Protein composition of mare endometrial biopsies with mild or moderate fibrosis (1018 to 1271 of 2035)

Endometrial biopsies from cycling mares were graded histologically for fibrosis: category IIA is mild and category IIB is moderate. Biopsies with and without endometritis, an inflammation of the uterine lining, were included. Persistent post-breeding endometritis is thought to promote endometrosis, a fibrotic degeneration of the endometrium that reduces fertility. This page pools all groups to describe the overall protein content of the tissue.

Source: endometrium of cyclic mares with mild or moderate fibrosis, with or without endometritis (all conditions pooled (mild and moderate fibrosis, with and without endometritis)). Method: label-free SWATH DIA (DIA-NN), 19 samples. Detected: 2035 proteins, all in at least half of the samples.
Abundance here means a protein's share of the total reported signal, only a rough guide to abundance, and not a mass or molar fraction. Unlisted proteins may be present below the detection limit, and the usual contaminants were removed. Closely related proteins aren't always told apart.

rank	gene_name	description	abundance (ppm)	detected_in
1018	HDAC2	Histone deacetylase 2	76	19/19
1019	RAB6A	Ras-related protein Rab-6B	76	19/19
1020	SNX5	Sorting nexin	76	19/19
1021	ZRANB2	Zinc finger Ran-binding domain-containing protein 2	76	19/19
1022	COX5A	Cytochrome c oxidase subunit 5A, mitochondrial	76	19/19
1023	NAXD	ATP-dependent (S)-NAD(P)H-hydrate dehydratase	76	19/19
1024	TMX1	Thioredoxin-related transmembrane protein 1	76	19/19
1025	LYPLA2	palmitoyl-protein hydrolase	76	19/19
1026	GALK1	Galactokinase 1	76	19/19
1027	FKBP5	peptidylprolyl isomerase	76	19/19
1028	CMBL	Carboxymethylenebutenolidase homolog	76	19/19
1029	GAR1	H/ACA ribonucleoprotein complex subunit	76	19/19
1030	NFIB	Nuclear factor 1	76	19/19
1031	ARL3	ADP-ribosylation factor-like protein 3	75	19/19
1032	MT-CO2	Cytochrome c oxidase subunit 2	75	19/19
1033	AARS1	Alanine--tRNA ligase	75	19/19
1034	DAG1	Dystroglycan 1	75	19/19
1035	NUDT9	ADP-ribose pyrophosphatase, mitochondrial	75	19/19
1036	SF3A1	Splicing factor 3A subunit 1	75	19/19
1037	HNRNPH2	Heteroous nuclear ribonucleoprotein H2	75	19/19
1038	NAP1L4	Nucleosome assembly protein 1 like 4	75	19/19
1039	PSMB7	Proteasome subunit beta	75	19/19
1040	A0A9L0SKS8	ATP synthase F(0) complex subunit g, mitochondrial	75	19/19
1041	EIF3H	Eukaryotic translation initiation factor 3 subunit H	75	19/19
1042	MYH11	Myosin-11	74	19/19
1043	SSR4	Translocon-associated protein subunit delta	74	19/19
1044	PITPNA	Phosphatidylinositol transfer protein alpha isoform	74	19/19
1045	SCCPDH	Saccharopine dehydrogenase-like oxidoreductase	74	19/19
1046	H1-1	H1.1 linker histone, cluster member	74	19/19
1047	BPGM	Phosphoglycerate mutase	74	19/19
1048	TUBB6	Tubulin beta chain	74	19/19
1049	PHB2	Prohibitin	74	19/19
1050	DPP9	Myeloid derived growth factor	74	19/19
1051	CAST	Calpastatin	74	19/19
1052	RCN2	Reticulocalbin-2	74	19/19
1053	FKBP9	peptidylprolyl isomerase	74	19/19
1054	EPRS1	Bifunctional glutamate/proline--tRNA ligase	74	19/19
1055	SOD2	Superoxide dismutase [Mn], mitochondrial	74	19/19
1056	EIF1B	Eukaryotic translation initiation factor 1B	74	19/19
1057	AGT	Angiotensinogen	74	19/19
1058	DNAJB11	DnaJ homolog subfamily B member 11	73	19/19
1059	PSMD7	26S proteasome non-ATPase regulatory subunit 7	73	19/19
1060	CPQ	Carboxypeptidase Q	73	19/19
1061	PFN2	Profilin	73	19/19
1062	EHHADH	Peroxisomal bifunctional enzyme	73	19/19
1063	GNAI3	G protein subunit alpha i3	73	19/19
1064	COPG1	Coatomer subunit gamma	73	19/19
1065	PPP1CA	Serine/threonine-protein phosphatase	73	19/19
1066	ENPP6	glycerophosphocholine cholinephosphodiesterase	73	19/19
1067	DCPS	m7GpppX diphosphatase	72	19/19
1068	SAT2	Spermidine/spermine N1-acetyltransferase family member 2	72	19/19
1069	CARHSP1	Calcium regulated heat stable protein 1	72	19/19
1070	ARHGAP1	Rho GTPase activating protein 1	72	19/19
1071	PDXDC1	Pyridoxal-dependent decarboxylase domain-containing protein 1	72	19/19
1072	GNPNAT1	Glucosamine 6-phosphate N-acetyltransferase	72	19/19
1073	UGGT1	UDP-glucose ceramide glucosyltransferase-like 1	72	19/19
1074	PGM3	Phosphoacetylglucosamine mutase	71	19/19
1075	FBP1	Fructose-1,6-bisphosphatase 1	71	19/19
1076	EIF4G1	Eukaryotic translation initiation factor 4 gamma 1	71	19/19
1077	CD2AP	CD2-associated protein	71	19/19
1078	DHRS7	Dehydrogenase/reductase 7	71	19/19
1079	SNRNP70	U1 small nuclear ribonucleoprotein 70 kDa	71	19/19
1080	A0A3Q2GTA9	Membrane cofactor protein	71	19/19
1081	LNPEP	Leucyl-cystinyl aminopeptidase	71	19/19
1082	TKFC	Triokinase/FMN cyclase	71	19/19
1083	CCDC6	Coiled-coil domain containing 6	71	19/19
1084	SUMO2	Small ubiquitin like modifier 2	71	19/19
1085	PSPC1	Paraspeckle component 1	71	19/19
1086	CASP6	Caspase-6	71	19/19
1087	MAN2B1	Alpha-mannosidase	71	19/19
1088	LONP1	Lon protease homolog, mitochondrial	71	19/19
1089	MYH14	Myosin heavy chain 14	71	19/19
1090	FDPS	Farnesyl pyrophosphate synthase	71	19/19
1091	NNT	proton-translocating NAD(P)(+) transhydrogenase	71	19/19
1092	PSMB6	Proteasome subunit beta	70	19/19
1093	ELAVL1	ELAV-like protein	70	19/19
1094	MYBBP1A	MYB binding protein 1a	70	19/19
1095	AIMP2	Aminoacyl tRNA synthase complex-interacting multifunctional protein 2	70	19/19
1096	SORD	Sorbitol dehydrogenase	70	19/19
1097	BCAP31	B-cell receptor-associated protein	70	19/19
1098	PSMD10	Proteasome 26S subunit, non-ATPase 10	70	19/19
1099	FMR1	Fragile X messenger ribonucleoprotein 1	70	19/19
1100	RBM25	RNA-binding protein 25	70	19/19
1101	ENPP1	Ectonucleotide pyrophosphatase/phosphodiesterase 1	70	19/19
1102	TCERG1	Transcription elongation regulator 1	70	19/19
1103	PPM1G	protein-serine/threonine phosphatase	69	19/19
1104	VAMP3	Vesicle associated membrane protein 3	69	19/19
1105	HSD17B11	Estradiol 17-beta-dehydrogenase 11	69	19/19
1106	USP14	Ubiquitin carboxyl-terminal hydrolase	69	19/19
1107	LTF	Lactotransferrin	69	19/19
1108	NUDT5	ADP-sugar pyrophosphatase	69	19/19
1109	DRAP1	Dr1-associated corepressor	69	19/19
1110	VPS25	Vacuolar protein-sorting-associated protein 25	69	19/19
1111	PSIP1	PC4 and SFRS1-interacting protein	69	19/19
1112	NUP188	Nucleoporin NUP188	69	19/19
1113	PPP1R7		69	19/19
1114	HSPA2	Heat shock-related 70 kDa protein 2	69	19/19
1115	PDLIM5	PDZ and LIM domain 5	69	19/19
1116	FN1	Fibronectin	68	19/19
1117	ARHGDIB	Rho GDP dissociation inhibitor beta	68	19/19
1118	PSMD5	26S proteasome non-ATPase regulatory subunit 5	68	19/19
1119	ARGLU1	Arginine and glutamate rich 1	68	19/19
1120	DARS1	Aspartate--tRNA ligase, cytoplasmic	68	19/19
1121	S100A16	Protein S100	68	19/19
1122	MPI	Mannose-6-phosphate isomerase	68	19/19
1123	DPY30	Protein dpy-30 homolog	68	19/19
1124	CTPS2	CTP synthase	68	19/19
1125	NDUFV2	NADH dehydrogenase [ubiquinone] flavoprotein 2, mitochondrial	67	19/19
1126	GMFB	Glia maturation factor	67	19/19
1127	ECM1	Extracellular matrix protein 1	67	19/19
1128	EFTUD2	116 kDa U5 small nuclear ribonucleoprotein component	67	19/19
1129	EIF2S2		67	19/19
1130	TOLLIP	Toll-interacting protein	67	19/19
1131	DNPEP	Aspartyl aminopeptidase	67	19/19
1132	UBE2M	NEDD8-conjugating enzyme UBC12	67	19/19
1133	PPT1	Palmitoyl-protein thioesterase 1	67	19/19
1134	FKBP10	peptidylprolyl isomerase	66	19/19
1135	CDH1	Cadherin-1	66	19/19
1136	SNRNP200	U5 small nuclear ribonucleoprotein 200 kDa helicase	66	19/19
1137	DYNC1I2	Cytoplasmic dynein 1 intermediate chain 2	66	19/19
1138	EIF2S3B	Eukaryotic translation initiation factor 2 subunit 3	66	19/19
1139	PTGIS	Prostacyclin synthase	65	19/19
1140	SEPHS1	Selenide, water dikinase 1	65	19/19
1141	REXO2	Oligoribonuclease, mitochondrial	65	19/19
1142	PRDX4	thioredoxin-dependent peroxiredoxin	65	19/19
1143	VTN	Vitronectin	65	19/19
1144	GLB1	Beta-galactosidase	65	19/19
1145	BPIFA2	BPI fold containing family A member 2	65	19/19
1146	POR	NADPH--cytochrome P450 reductase	65	19/19
1147	EIF5	Eukaryotic translation initiation factor 5	65	19/19
1148	SF3A3	Splicing factor 3a subunit 3	65	19/19
1149	PCYOX1	Prenylcysteine oxidase 1	65	19/19
1150	EML2	EMAP like 2	65	19/19
1151	CD81	Tetraspanin	65	19/19
1152	RBM8A	RNA-binding protein 8A	65	19/19
1153	CFAP20	Cilia and flagella associated protein 20	64	18/19
1154	ADA	Adenosine deaminase	64	19/19
1155	SLC12A2	Solute carrier family 12 member 2	64	19/19
1156	LOC100065392	S-methyl-5'-thioadenosine phosphorylase	64	19/19
1157	ATP6V1B2	Vacuolar proton pump subunit B	64	19/19
1158	NQO1	NAD(P)H dehydrogenase [quinone] 1	64	19/19
1159	TST	Sulfurtransferase	64	19/19
1160	HSD17B12	Very-long-chain 3-oxoacyl-CoA reductase	64	19/19
1161	NARS1	Asparagine--tRNA ligase, cytoplasmic	64	19/19
1162	PFAS	Phosphoribosylformylglycinamidine synthase	64	19/19
1163	HDHD2	Haloacid dehalogenase-like hydrolase domain-containing protein 2	64	19/19
1164	LSM8	U6 snRNA-associated Sm-like protein LSm8	64	19/19
1165	RNH1	Ribonuclease inhibitor	64	19/19
1166	EIF3F	Eukaryotic translation initiation factor 3 subunit F	64	19/19
1167	NUDCD2	NudC domain-containing protein 2	63	19/19
1168	A0A9L0SGR2	Actin-related protein 2/3 complex subunit	63	19/19
1169	A0A3Q2I2H1	Ig-like domain-containing protein	63	19/19
1170	PRKACA	cAMP-dependent protein kinase catalytic subunit alpha	63	19/19
1171	TMEM109		63	19/19
1172	TMED2	Transmembrane p24 trafficking protein 2	63	19/19
1173	NUMA1	Nuclear mitotic apparatus protein 1	63	19/19
1174	MDK	Midkine	63	17/19
1175	HID1	HID1 domain containing	63	19/19
1176	HEBP1	Heme-binding protein 1	63	19/19
1177	UFD1	Ubiquitin recognition factor in ER-associated degradation protein 1	63	19/19
1178	A0A3Q2I8V6	Casein kinase II subunit alpha	63	19/19
1179	OTUB1	ubiquitinyl hydrolase 1	63	19/19
1180	LOC100034197	Lipocalin/cytosolic fatty-acid binding domain-containing protein	63	15/19
1181	DYNC1LI2	Dynein light intermediate chain	63	19/19
1182	SUOX	Sulfite oxidase, mitochondrial	63	19/19
1183	LPP	LIM domain containing preferred translocation partner in lipoma	62	19/19
1184	ILK	Scaffold protein ILK	62	19/19
1185	H2AC5	Histone H2A	62	19/19
1186	STX7	Syntaxin-7	62	19/19
1187	GRHPR	Glyoxylate reductase/hydroxypyruvate reductase	62	19/19
1188	SNTB1	Syntrophin beta 1	62	19/19
1189	DENR	Density-regulated protein	62	19/19
1190	PPP1CB	Serine/threonine-protein phosphatase	62	19/19
1191	TNS1	Tensin 1	61	19/19
1192	DCXR	L-xylulose reductase	61	19/19
1193	GARS1	Glycine--tRNA ligase	61	19/19
1194	ALAD	Delta-aminolevulinic acid dehydratase	61	19/19
1195	SNX6	Sorting nexin	61	19/19
1196	HDGFL2	Hepatoma-derived growth factor-related protein 2	61	19/19
1197	GAA	Lysosomal alpha-glucosidase	61	19/19
1198	LRPAP1	LDL receptor related protein associated protein 1	61	19/19
1199	EIF3C	Eukaryotic translation initiation factor 3 subunit C	61	19/19
1200	SBDS	Ribosome maturation protein SBDS	61	19/19
1201	PSMD13	26S proteasome non-ATPase regulatory subunit 13	61	19/19
1202	SART3	Spliceosome associated factor 3, U4/U6 recycling protein	60	19/19
1203	AZGP1	Zinc-alpha-2-glycoprotein	60	19/19
1204	FAT1	FAT atypical cadherin 1	60	18/19
1205	PPP3R1		60	19/19
1206	KLHL40	Kelch like family member 40	60	19/19
1207	PSMD1	26S proteasome non-ATPase regulatory subunit 1	60	19/19
1208	MESD	LRP chaperone MESD	60	19/19
1209	GNAS	Guanine nucleotide-binding protein G(s) subunit alpha	60	19/19
1210	PRKAR2A	cAMP-dependent protein kinase type II-alpha regulatory subunit	60	19/19
1211	IGHE	Immunoglobulin heavy constant epsilon	60	19/19
1212	SSRP1	FACT complex subunit SSRP1	60	19/19
1213	ADPRS	ADP-ribosylhydrolase ARH3	60	19/19
1214	MPST	Sulfurtransferase	59	19/19
1215	CENPV	Centromere protein V	59	19/19
1216	RAB5B	small monomeric GTPase	59	19/19
1217	TPT1	Translationally-controlled tumor protein	59	19/19
1218	HK2	Hexokinase-2	59	17/19
1219	RDX	Radixin	59	19/19
1220	LOC100054201	Prothymosin alpha	59	19/19
1221	DSTN	Destrin, actin depolymerizing factor	59	19/19
1222	DERA	Deoxyribose-phosphate aldolase	59	19/19
1223	CASK	Peripheral plasma membrane protein CASK	59	19/19
1224	TPMT	Thiopurine S-methyltransferase	59	19/19
1225	SRSF9	Serine/arginine-rich splicing factor 9	59	19/19
1226	MRC2	Mannose receptor C-type 2	59	19/19
1227	SEC24C	SEC24 homolog C, COPII coat complex component	59	19/19
1228	STRAP	Serine-threonine kinase receptor-associated protein	59	19/19
1229	PABPN1	Bcl-2-like protein 2	59	19/19
1230	GCLC	Glutamate--cysteine ligase	59	19/19
1231	AHSA1	Activator of 90 kDa heat shock protein ATPase homolog 1	59	19/19
1232	GALNS	N-acetylgalactosamine-6-sulfatase	58	19/19
1233	NAGA	Alpha-galactosidase	58	19/19
1234	LOC100147364	2-iminobutanoate/2-iminopropanoate deaminase	58	19/19
1235	VBP1	Prefoldin subunit 3	58	19/19
1236	MCAM	Cell surface glycoprotein MUC18	58	19/19
1237	PPM1B	Protein phosphatase 1B	58	19/19
1238	PDAP1	PDGFA associated protein 1	58	19/19
1239	PSMD11	Proteasome 26S subunit, non-ATPase 11	58	19/19
1240	AIMP1	Aminoacyl tRNA synthetase complex interacting multifunctional protein 1	58	19/19
1241	RPS23	Small ribosomal subunit protein uS12	58	19/19
1242	FOLR2	Folate receptor beta	58	19/19
1243	UBXN7	UBX domain-containing protein 7	58	19/19
1244	EIF3K	Eukaryotic translation initiation factor 3 subunit K	57	19/19
1245	FHL1	Four and a half LIM domains protein 1	57	19/19
1246	CALD1	Caldesmon 1	57	19/19
1247	SRP54	Signal recognition particle 54 kDa protein	57	19/19
1248	AMPD2	AMP deaminase	57	19/19
1249	DDX42	ATP-dependent RNA helicase DDX42	57	19/19
1250	ATP1B3	Sodium/potassium-transporting ATPase subunit beta	57	19/19
1251	HMGCL	Hydroxymethylglutaryl-CoA lyase, mitochondrial	57	19/19
1252	ATP6V1D	V-type proton ATPase subunit D	57	19/19
1253	NDUFS3	NADH dehydrogenase [ubiquinone] iron-sulfur protein 3, mitochondrial	57	19/19
1254	NAPA	NSF attachment protein alpha	57	19/19
1255	SF3B2	Splicing factor 3b subunit 2	57	19/19
1256	EHD4	EH domain containing 4	57	19/19
1257	PIN4	Peptidyl-prolyl cis-trans isomerase	57	19/19
1258	REELD1	U6 snRNA-associated Sm-like protein LSm6	57	19/19
1259	RPS27L	40S ribosomal protein S27	57	19/19
1260	YJU2B		57	19/19
1261	YWHAQ	14-3-3 protein theta	56	19/19
1262	PTGR3	15-oxoprostaglandin 13-reductase	56	19/19
1263	ESYT1	Extended synaptotagmin-1	56	19/19
1264	MTARC2	Mitochondrial amidoxime reducing component 2	56	19/19
1265	VCAN	Versican core protein	56	19/19
1266	ADI1		56	19/19
1267	FERMT2	FERM domain containing kindlin 2	56	19/19
1268	THNSL2	Threonine synthase-like 2	56	19/19
1269	INHCA		56	19/19
1270	STK26	non-specific serine/threonine protein kinase	56	19/19
1271	SURF4	Surfeit locus protein 4	56	19/19